Title: Uncharacterized protein (LOC100798965), Glycine max

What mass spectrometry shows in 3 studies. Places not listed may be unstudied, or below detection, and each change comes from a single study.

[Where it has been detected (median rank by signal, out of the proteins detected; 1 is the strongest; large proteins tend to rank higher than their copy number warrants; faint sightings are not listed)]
- leaf; rank 490 of 1900 (1 study)
- root; rank 3000 of 5500 (1 study)

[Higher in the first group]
- leaves of soybean plants (Glycine max) | Tetranychus urticae infestation (21 days) vs not infested | quantified only in infested 21 days (n=3)